## PF3D7_1126400 – Mediator of RNA polymerase II transcription subunit 21, putative in Plasmodium falciparum

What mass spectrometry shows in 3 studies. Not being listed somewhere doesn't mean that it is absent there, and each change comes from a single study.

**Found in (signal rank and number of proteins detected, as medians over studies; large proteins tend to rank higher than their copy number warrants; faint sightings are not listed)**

cultured cells  no. 1600 of 3800 (2 studies)
gametocytes  no. 2000 of 4300 (1 study)
asexual blood stage (Plasmodium falciparum with Homo sapiens)  no. 3700 of 5900 (1 study)